GLYMA_16G013900 alanine transaminase in Glycine max

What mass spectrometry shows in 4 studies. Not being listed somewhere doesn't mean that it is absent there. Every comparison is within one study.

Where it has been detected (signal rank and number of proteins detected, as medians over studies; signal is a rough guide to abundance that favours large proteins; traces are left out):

* root  #780 of 5500 (1 study)
* seed  #1100 of 3500 (1 study)
* radicle  #2000 of 3100 (1 study)
* leaf  #4600 of 7200 (1 study)